Title: Zea mays LOC100286309, Elongation factor 1-alpha

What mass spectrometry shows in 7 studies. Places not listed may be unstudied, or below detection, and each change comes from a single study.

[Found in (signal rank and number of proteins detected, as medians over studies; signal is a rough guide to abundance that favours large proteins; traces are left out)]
* embryo: rank 44 of 1700 (1 study)
* root (Zea mays with Herbaspirillum seropedicae): rank 54 of 1000 (1 study)
* callus: rank 84 of 1400 (1 study)
* root: rank 430 of 2200 (3 studies, 80 to 440)
* leaf: rank 380 of 1500 (3 studies, 270 to 480)

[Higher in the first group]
* leaves of popcorn maize seedlings of the osmotic-tolerant inbred line 1824-2; PEG osmotic stress vs control in tolerant line: 2.3× (n=3)
* leaves of popcorn maize seedlings of the osmotic-sensitive inbred line 1877-3; PEG osmotic stress vs control in sensitive line: 2.1× (n=3)